# Arabidopsis thaliana dVPE – Vacuolar-processing enzyme delta-isozyme [Q9LJX8]

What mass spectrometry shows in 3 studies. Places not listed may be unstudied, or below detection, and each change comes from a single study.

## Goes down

- 10 mM KNO3 vs 1 mM KNO3, in Col-0 wild type [roots of 11-day-old Arabidopsis thaliana seedlings]: 2.3× (n=4)
- 10 mM KNO3 vs 1 mM KNO3, in nlp7 mutant [roots of 11-day-old Arabidopsis thaliana seedlings]: 1.5× (n=4)
- 10 mM KNO3 vs 1 mM KNO3, in anac mutant [roots of 11-day-old Arabidopsis thaliana seedlings]: 2× (n=3)
- Cvi-0 vs Col-0, imbibed seeds, monosomal fraction [seeds of Arabidopsis thaliana accession Cvi-0 vs seeds of Arabidopsis thaliana accession Col-0]: 7.2× (n=3)
- Cvi-0 vs Col-0, imbibed seeds, polysomal fraction [seeds of Arabidopsis thaliana accession Cvi-0 vs seeds of Arabidopsis thaliana accession Col-0]: 9.3× (n=3)
- 72 h white light vs 0 h (etiolated) [whole seedlings of Arabidopsis thaliana Col-0 grown 3 days in the dark]: 4.9× (n=3)
- 96 h white light vs 0 h (etiolated) [whole seedlings of Arabidopsis thaliana Col-0 grown 3 days in the dark]: 7.5× (n=3)